# TMEM214 (Transmembrane protein 214) in Bos taurus

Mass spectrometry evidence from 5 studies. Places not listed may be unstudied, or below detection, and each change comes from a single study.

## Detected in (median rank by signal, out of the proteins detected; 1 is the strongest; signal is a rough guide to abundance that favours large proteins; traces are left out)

  granulosa cells	rank 1300 of 4100 (1 study)
  cumulus cells	rank 1400 of 2100 (1 study)
  MDBK cells	rank 2000 of 3100 (1 study)
  MDBK cells (Bos taurus with Caprine alphaherpesvirus 1)	rank 2000 of 3100 (1 study)
  rumen epithelium	rank 2000 of 3000 (1 study)
  myoblasts	rank 3100 of 4800 (1 study)